== BCHE, Carboxylic ester hydrolase in Gallus gallus ==

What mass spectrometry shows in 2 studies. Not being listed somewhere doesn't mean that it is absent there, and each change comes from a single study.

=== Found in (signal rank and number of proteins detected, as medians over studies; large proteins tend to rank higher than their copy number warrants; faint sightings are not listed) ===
  liver — #2600 of 5300 (1 study)

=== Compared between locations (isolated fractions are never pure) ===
  migrasomes (collagen) vs cell body — Gallus gallus embryo cells — 3.5× higher (n=3)
  migrasomes (trypsin) vs cell body — Gallus gallus embryo cells — 2.7× higher (n=2)